## pygl (Alpha-1,4 glucan phosphorylase), Danio rerio

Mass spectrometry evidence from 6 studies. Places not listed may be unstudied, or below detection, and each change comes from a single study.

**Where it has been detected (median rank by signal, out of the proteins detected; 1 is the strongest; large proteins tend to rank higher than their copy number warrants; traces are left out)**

* liver | #95 of 3000 (2 studies, 16 to 170)
* testis | #420 of 1100 (1 study)
* larva | #1000 of 3700 (2 studies, 900 to 1200)
* eye | #1300 of 2700 (1 study)
* larval trunk | #2700 of 5700 (1 study)

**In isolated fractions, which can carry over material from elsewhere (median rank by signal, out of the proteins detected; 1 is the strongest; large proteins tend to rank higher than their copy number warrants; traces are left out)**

* retina photoreceptors, outer segments | #300 of 1000 (1 study)

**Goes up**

* eif2b3 knockout vs wild type [deyolked whole zebrafish larvae]: 1.3x (n=3)